## CELSR1, Cadherin EGF LAG seven-pass G-type receptor 1 in Homo sapiens

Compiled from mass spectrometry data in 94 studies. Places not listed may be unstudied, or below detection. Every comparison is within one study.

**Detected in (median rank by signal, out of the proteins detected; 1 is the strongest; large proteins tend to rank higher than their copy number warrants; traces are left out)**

- iPSC-derived midbrain progenitor cells	#510 of 6700 (1 study)
- trophectoderm-like cells	#1200 of 8600 (1 study)
- fibroblastic foci	#900 of 2700 (1 study)
- LP-1 cells	#1700 of 8100 (1 study)
- OPM-2 cells	#2100 of 8100 (1 study)
- proximal tubular epithelial cells	#1900 of 6400 (1 study)
- RPTEC/TERT1 cells	#1600 of 4000 (1 study)
- bile duct	#1700 of 4600 (1 study)
- ovarian tumor	#2100 of 6800 (2 studies, 850 to 3400)
- tumor	#2200 of 6200 (1 study)
- cultured cancer cells	#2600 of 8300 (1 study)
- kidney tubulointerstitium	#2400 of 6800 (1 study)
- kidney tubules	#2000 of 5000 (1 study)
- epidermis	#1600 of 2600 (1 study)
- honeycomb cyst airway	#2000 of 3500 (1 study)
- differentiated neurons	#1900 of 3200 (1 study)
- iPSC-derived neural cells	#3100 of 8300 (1 study)
- iPSC-derived astrocytes (Homo sapiens with JC polyomavirus)	#3000 of 7600 (1 study)
- breast tumor	#2800 of 4700 (2 studies, 2500 to 3100)
- iPSC-derived astrocytes	#3400 of 6800 (3 studies, 1800 to 4500)
- nasal epithelium ALI culture	#2800 of 4300 (1 study)
- HT-1080 cells	#4000 of 8900 (1 study)
- nasal epithelium ALI culture (Homo sapiens with Severe acute respiratory syndrome coronavirus 2)	#2900 of 4300 (1 study)
- GAMG cells	#3600 of 6600 (1 study)
- A549 cells	#3900 of 7500 (7 studies, 1800 to 5400)
- craniopharyngioma	#3400 of 5300 (1 study)
- N/TERT-1 keratinocytes	#3900 of 6900 (1 study)
- astrocytes	#3800 of 5600 (1 study)
- Ishikawa cells	#4200 of 6800 (1 study)
- cerebral organoids	#4400 of 7300 (2 studies, 4200 to 4600)
- patient-derived tumoroids	#4200 of 6600 (1 study)
- organotypic epidermis	#4400 of 6700 (1 study)
- MCF7 cells	#5000 of 8300 (5 studies, 2100 to 5300)
- kidney cortex	#4300 of 6200 (1 study)
- A549 cells (Homo sapiens with Influenza A virus)	#5100 of 8600 (1 study)
- 22Rv1 cells	#4800 of 7300 (1 study)
- MCF10A cells	#4800 of 7300 (3 studies, 3800 to 5000)
- ARPE-19 cells	#5300 of 8300 (1 study)
- iPSC-derived macrophages	#5600 of 9100 (1 study)
- A-498 cells	#5100 of 7400 (1 study)
- embryoid bodies	#5600 of 9000 (1 study)
- embryonic stem cells	#5800 of 9000 (1 study)
- iPSC-derived cardiomyocytes	#5700 of 8500 (2 studies, 3900 to 7500)
- lung	#6400 of 9800 (2 studies, 6000 to 6700)
- kidney tubular epithelial cells	#6200 of 9200 (1 study)
- foreskin fibroblasts	#6200 of 9000 (1 study)
- Huh7 cells	#7100 of 11000 (1 study)
- SK-MEL-28 cells	#7200 of 11000 (1 study)

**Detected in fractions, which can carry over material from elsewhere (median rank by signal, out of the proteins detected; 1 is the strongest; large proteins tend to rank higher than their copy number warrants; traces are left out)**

- MIA PaCa-2 cells, cell surface	#240 of 1300 (1 study)
- A549 cells, early endosomes (Homo sapiens with Influenza A virus)	#580 of 7400 (1 study)
- PANC-1 cells, cell surface	#280 of 1400 (1 study)
- iPSC-derived astrocytes, extracellular vesicles	#440 of 3600 (1 study)
- iPSC-derived astrocytes, extracellular vesicles (Homo sapiens with JC polyomavirus)	#450 of 3600 (1 study)
- HaCaT cells, cell surface	#280 of 1100 (1 study)
- A549 cells, late endosomes (Homo sapiens with Influenza A virus)	#800 of 7200 (1 study)
- RS4;11 cells, cell surface	#570 of 2600 (1 study)
- MCF-7 cells, extracellular vesicles	#530 of 2000 (1 study)
- iPSC-derived astrocytes, culture medium	#770 of 3100 (1 study)

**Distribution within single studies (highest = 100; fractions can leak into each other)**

- kidney cancer cell lines 100, upper aerodigestive tract cancer cell lines 98, endometrium cancer cell lines 92, esophagus cancer cell lines 75, down to haematopoietic and lymphoid cancer cell lines 18
- HCC70 cells 100, MCF7 cells 87, LCC2 cells 87, HCC1937 cells 71, down to BT-549 cells 39
- T47D cells 100, HCC1143 cells 84, MCF7 cells 75, CAL-51 cells 56, down to SUM149PT cells 41
- SUM185PE cells 100, HCC1937 cells 40, HCC1599 cells 38, MDA-MB-468 cells 35, down to MDA-MB-453 cells 20
- RS4;11 cells cell surface 100
- fractions of HEK293T cells: REEP5-positive ER membrane vesicles 100, microsomes 22, whole 9
- fractions of HEK293T cells: SEC61b-positive ER membrane vesicles 100, microsomes 29, whole 15

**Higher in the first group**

- gemcitabine (20 nM, 24 h) vs untreated [human A375 melanoma cells]: 1.6-fold (n=3)
- vemurafenib (24 h) vs untreated [human A375 melanoma cells]: 1.8-fold (n=3)
- 30 days of differentiation vs undifferentiated stem cells [human neocortex-derived neuroepithelial stem cell cultures]: 2.8-fold (n=3)
- 60 days of differentiation vs undifferentiated stem cells [human neocortex-derived neuroepithelial stem cell cultures]: 5.2-fold (n=3)
- 90 days of differentiation vs undifferentiated stem cells [human neocortex-derived neuroepithelial stem cell cultures]: 4.4-fold (n=3)
- 120 days of differentiation vs undifferentiated stem cells [human neocortex-derived neuroepithelial stem cell cultures]: 3.2-fold (n=2)
- YRDC knockdown vs control knockdown, both in high threonine medium [human GSC456 glioblastoma stem cells]: 1.4-fold (n=4)
- day 17 of differentiation vs day 0 [human induced pluripotent stem cells differentiated into keratinocytes in culture]: 1.8-fold (n=5)
- day 9 of differentiation vs day 0 iPSCs [human Ff-I01 iPSCs differentiated into hepatocyte-like cells in 2D culture]: 2.3-fold (n=3)
- day 3 vs day 0 of neuronal induction, 2D culture [human ReNcell neural stem cells differentiated into neurons]: 1.7-fold (n=2)
- day 8 vs day 0 of neuronal induction, 2D culture [human ReNcell neural stem cells differentiated into neurons]: 1.9-fold (n=2)
- day 18 vs day 0 of neuronal induction, 2D culture [human ReNcell neural stem cells differentiated into neurons]: 1.4-fold (n=2)
- day 3 vs day 0 of neuronal induction, 3D culture [human ReNcell neural stem cells differentiated into neurons]: 1.6-fold (n=2); this study has 2 more such comparisons
- 2% DMSO vs N2B27 medium without DMSO [human naive pluripotent stem cells differentiated in 2D culture toward trophectoderm]: 3.3-fold

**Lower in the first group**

- covalent PIN1 inhibitor CL41 vs DMSO [cultured human cells]: 1.7-fold (n=2)
- covalent PIN1 inhibitor CL71 vs DMSO [cultured human cells]: 1.7-fold (n=2)
- covalent PIN1 inhibitor CL74 vs DMSO [cultured human cells]: 1.4-fold (n=2)
- invasive carcinoma vs FOXJ1-negative epithelium [laser-microdissected epithelial cells from human fallopian tube lesions and high-grade serous carcinoma]: 1.7-fold (n=6)
- hypoxia (1% O2, 1 week) vs normoxia (21% O2) [human HEK293 wild-type cells]: quantified only in Normoxia (n=3)
- MLN4924 (2 µM, 24 h) vs DMSO [human HEK293T cells]: 2-fold (n=3)
- chronic heat stress 39 °C for 1 day vs 37 °C, wild type [human HEK293T cells]: 1.6-fold (n=3)
- Torin2 (24 h) vs DMSO [human HMC3 microglial cells]: 2-fold (n=3)
- lesional vs non-lesional skin of psoriasis patients [laser-microdissected inner epidermis (excluding stratum corneum) of human skin biopsies]: 1.5-fold (n=8)
- lesional psoriasis skin vs healthy control skin [laser-microdissected inner epidermis (excluding stratum corneum) of human skin biopsies]: 1.7-fold (n=8)
- JC polyomavirus infection (day 14) vs mock infection [small extracellular vesicles from the supernatant of human iPSC-derived astrocytes]: 1.6-fold (n=4)
- JC polyomavirus infection (day 21) vs mock infection [small extracellular vesicles from the supernatant of human iPSC-derived astrocytes]: 1.5-fold (n=4)
- TNFα and IL-1β stimulation (14 days) vs unstimulated [small extracellular vesicles from the supernatant of human iPSC-derived astrocytes]: 2.2-fold (n=5)
- day 3 of neuronal differentiation vs undifferentiated iPSCs [human KOLF2.1J iPSCs differentiated into neurons in culture]: 2.3-fold (n=5)
- hepatocellular carcinoma vs intrahepatic cholangiocarcinoma on normal liver [fresh-frozen tumour tissue from patients with liver or bile duct cancers]: 32-fold (n=6)
- CL1-5 cell line vs CL1-0 cell line [membrane proteins from human lung adenocarcinoma cell lines]: 2.9-fold (n=3)
- fibrotic honeycomb airways vs non-fibrotic control airways [airway cells laser-microdissected from human lung tissue sections]: 1.7-fold (n=6)
- 5 uM brequinar (7 days) vs DMSO [human PaTu-8902 pancreatic cancer cells]: 1.5-fold (n=3)
- 12 h after enzymatic dissociation vs undissociated monolayer [human induced pluripotent stem cell-derived retinal pigment epithelium monolayers]: 1.5-fold (n=3)

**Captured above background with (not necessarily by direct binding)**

- FLAG-SPSB1 pull-down vs empty vector pull-down [anti-FLAG pull-downs from human 293FT cells]: quantified only in SPSB1 bait (n=4)
- furan-biotin BF with NBS oxidation vs DMSO only [avidin pull-downs from cultured human epithelial cells surface-labelled on ice]: quantified only in BF + NBS (n=3)
- biotinylated glycoproteins vs non-biotinylated background, parental cells [cell surface of human 293T cells]: 80-fold (n=4)
- biotinylated glycoproteins vs non-biotinylated background, TECPR2 mutant cells [cell surface of human 293T cells]: 320-fold (n=4)
- PRICKLE3 miniTurboID vs miniTurboID alone [streptavidin pull-downs of biotinylated proteins from human HEK293 T-REx cells expressing miniTurboID-V5]: quantified only in PRICKLE3 bait (n=5)
- anti-AAK1 IP from wild-type vs AAK1 knockout cells [anti-AAK1 immunoprecipitates from human hTERT RPE1 cells]: 26-fold (n=4)
- Ac4GalNAz-labelled pull-down vs vehicle (DMSO) pull-down [streptavidin pull-downs of newly synthesized extracellular matrix proteins from human NCI-H358 lung carcinoma cells grown in decellularized rat lung scaffolds]: quantified only in scaffold Ac4GalNAz (n=3)
- endocytosed biotinylated capture vs control capture, hypoxia [streptavidin pull-downs from patient-derived glioblastoma culture U3047MG]: 17-fold (n=3)

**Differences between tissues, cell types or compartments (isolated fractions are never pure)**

- microsomes vs cell lysate [human HEK293T cells expressing cleavable epitope-tagged REEP5]: 2.5-fold higher (n=3)
- microsomes vs cell lysate [human HEK293T cells expressing cleavable epitope-tagged SEC61b]: 1.8-fold higher (n=3)
- RS4;11 B-ALL cells vs EBV B lymphoblastoid cells [Homo sapiens cell surface]: quantified only in RS4;11 (n=3)

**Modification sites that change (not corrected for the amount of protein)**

- S2737 phosphorylation (Q9NYQ6): HBSS starvation (1 h) vs fed DMEM [human A549 cells]: 2-fold higher (n=6)
- S2761 and/or S2764 phosphorylation (Q9NYQ6): CT45 siRNA vs control siRNA, untreated [human 59M ovarian cancer cells]: 3.1-fold lower (n=4)
- S2761 and/or S2764 phosphorylation (Q9NYQ6): CT45 siRNA vs control siRNA, carboplatin [human 59M ovarian cancer cells]: 2.2-fold lower (n=4)
- S2764 phosphorylation (Q9NYQ6): 10% serum (10 min) vs untreated [human BT-474 cells]: 2-fold higher (n=4)
- S2764 phosphorylation (Q9NYQ6): 10% serum (10 min) vs untreated [human HaCaT cells]: 3.8-fold higher (n=4)
- S2764 phosphorylation (Q9NYQ6): 10% serum (10 min) vs untreated [human ML-1 cells]: 3-fold higher (n=4)
- S2784 phosphorylation (Q9NYQ6): 10% serum (10 min) vs untreated [human HaCaT cells]: 2.9-fold lower (n=4)
- S2871 phosphorylation (Q9NYQ6): MRTX1257 (24 h) vs DMSO [human MIA PaCa-2 pancreatic cancer cells]: 1.3-fold higher (n=4)
- S2871 phosphorylation (Q9NYQ6): 4 days vs 0 min of differentiation [human pluripotent stem cells differentiating into cerebral organoids]: 1.3-fold higher (n=4)
- S2968 phosphorylation (Q9NYQ6): 10% serum (10 min) vs untreated [human ML-1 cells]: 2.8-fold higher (n=4)
- S3009 phosphorylation (Q9NYQ6): MRTX1257 (24 h) vs DMSO [human NCI-H358 lung cancer cells]: 1.4-fold higher (n=4)
- S3009 phosphorylation (Q9NYQ6): DYRK1A(WT)-SFB overexpression vs parental [human RPE-1 retinal pigment epithelial cells]: 1.6-fold higher (n=4)
- S3009 phosphorylation (Q9NYQ6): kinase-dead DYRK1A(K188R)-SFB vs wild-type DYRK1A-SFB overexpression [human RPE-1 retinal pigment epithelial cells]: 2-fold lower (n=4)